Title: N-acetylneuraminate synthase (NANS), Equus caballus

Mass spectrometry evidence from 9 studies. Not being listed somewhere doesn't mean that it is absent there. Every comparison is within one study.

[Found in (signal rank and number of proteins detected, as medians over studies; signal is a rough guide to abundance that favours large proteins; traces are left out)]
articular cartilage | #220 of 3000 (1 study)
myofibroblasts | #260 of 3200 (1 study)
superficial digital flexor tendon | #420 of 4600 (1 study)
endometrium | #300 of 2000 (1 study)
common digital extensor tendon | #450 of 3800 (1 study)
deep digital flexor tendon | #470 of 3900 (1 study)
uterine fluid | #150 of 360 (1 study)
yolk sac fluid | #240 of 660 (1 study)
synovial fluid | #400 of 670 (1 study)
right atrium | #1600 of 3900 (2 studies)
right ventricle | #1800 of 4600 (1 study)
left ventricle | #1600 of 3600 (2 studies, 1600 to 1700)
left atrium | #1800 of 3100 (3 studies, 920 to 1800)